ERA-like protein 1 (ERAL1) in Gallus gallus

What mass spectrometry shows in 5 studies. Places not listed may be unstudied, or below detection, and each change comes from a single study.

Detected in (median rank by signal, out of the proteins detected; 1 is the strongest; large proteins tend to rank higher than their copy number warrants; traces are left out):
- midbrain	no. 2500 of 5800 (1 study)
- DT40 cells	no. 2600 of 5100 (2 studies, 2200 to 3000)
- chondrogenic micromass culture	no. 3100 of 5900 (1 study)

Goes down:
- day 15 vs day 1 of chondrogenic culture, in chondrogenic micromass cultures from chicken embryonic limb bud chondroprogenitor cells: 1.9-fold (n=3)
- day 6 vs day 1 of chondrogenic culture, in chondrogenic micromass cultures from chicken embryonic limb bud chondroprogenitor cells: 1.9-fold (n=3)

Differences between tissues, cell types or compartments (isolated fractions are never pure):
- migrasomes (trypsin) vs cell body, in Gallus gallus embryo cells: 2.1-fold higher (n=2)